## flhA, Flagellar biosynthesis protein FlhA, Pseudomonas aeruginosa

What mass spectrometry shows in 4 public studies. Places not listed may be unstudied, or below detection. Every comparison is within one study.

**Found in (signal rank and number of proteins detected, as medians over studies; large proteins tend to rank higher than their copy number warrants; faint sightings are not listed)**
cultured cells (Pseudomonas aeruginosa with Pseudomonas phage WCHPA-P1) | no. 1500 of 3400 (1 study)
cultured cells | no. 2000 of 3300 (3 studies, 1900 to 2800)
cultured cells (Pseudomonas aeruginosa with Pseudomonas phage phiKZ) | no. 2000 of 3300 (1 study)

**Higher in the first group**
nutrient-replete growth vs 48 h nitrogen starvation — Pseudomonas aeruginosa UCBPP-PA14 cells in MOPS minimal medium — 3.1x (n=4)

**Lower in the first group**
24 h carbon starvation (after nitrogen starvation) vs 48 h nitrogen starvation — Pseudomonas aeruginosa UCBPP-PA14 cells in MOPS minimal medium — 2.3x (n=4)